**Homo sapiens TP53INP1 – Tumor protein p53-inducible nuclear protein 1**

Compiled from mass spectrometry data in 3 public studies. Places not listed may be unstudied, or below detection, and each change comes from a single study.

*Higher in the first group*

• palbociclib (24 h) vs DMSO — human MM.1S multiple myeloma cells — 1.8x (n=2)
• YKL-06-102 (24 h) vs DMSO — human MM.1S multiple myeloma cells — 1.6x (n=2)

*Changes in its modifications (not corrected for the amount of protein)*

• S156 phosphorylation (Q96A56): MRTX1257 (24 h) vs DMSO — human NCI-H358 lung cancer cells — 1.6x higher (n=4)
• S156 phosphorylation (Q96A56): 4 days vs 0 min of differentiation — human pluripotent stem cells differentiating into cerebral organoids — 1.5x higher (n=4)
• S156 phosphorylation (Q96A56): 8 days vs 0 min of differentiation — human pluripotent stem cells differentiating into cerebral organoids — 2x higher (n=4)